# PF3D7_0517500, UTP--glucose-1-phosphate uridylyltransferase, putative in Plasmodium falciparum

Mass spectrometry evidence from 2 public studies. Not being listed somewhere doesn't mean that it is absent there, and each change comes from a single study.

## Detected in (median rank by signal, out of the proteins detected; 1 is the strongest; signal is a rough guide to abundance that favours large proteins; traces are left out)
- stage V gametocytes [no. 1400 of 2300 (1 study)]
- cultured cells [no. 2200 of 4200 (1 study)]
- gametocytes [no. 2700 of 4300 (1 study)]

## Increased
- Plasmodium falciparum IGP2 gametocytes in cultured human red blood cells | DPL deletion vs wild type, day 6 | 1.7× (n=4)
- Plasmodium falciparum IGP2 gametocytes in cultured human red blood cells | DPL deletion vs wild type, day 9 | 1.6× (n=4)

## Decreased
- Plasmodium falciparum parasites in cultured human red blood cells, whole cell lysate | GID1 knockout vs wild type | 1.8× (n=5)
- Plasmodium falciparum parasites in cultured human red blood cells, whole cell lysate | GID2 knockout vs wild type | 2.4× (n=5)